# U2AF2 U2 snRNP auxiliary factor large subunit in Canis lupus

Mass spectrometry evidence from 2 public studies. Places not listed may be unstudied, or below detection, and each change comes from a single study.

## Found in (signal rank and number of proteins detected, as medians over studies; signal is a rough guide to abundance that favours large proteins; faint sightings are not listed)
endothelial colony-forming cells | rank 600 of 7200 (1 study)

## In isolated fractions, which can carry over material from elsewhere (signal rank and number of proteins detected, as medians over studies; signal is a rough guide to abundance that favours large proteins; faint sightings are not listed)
jejunum, mucus | rank 730 of 3500 (1 study)
duodenum, mucus | rank 800 of 3300 (1 study)
distal colon, mucus | rank 860 of 3600 (1 study)
ileum, mucus | rank 860 of 3100 (1 study)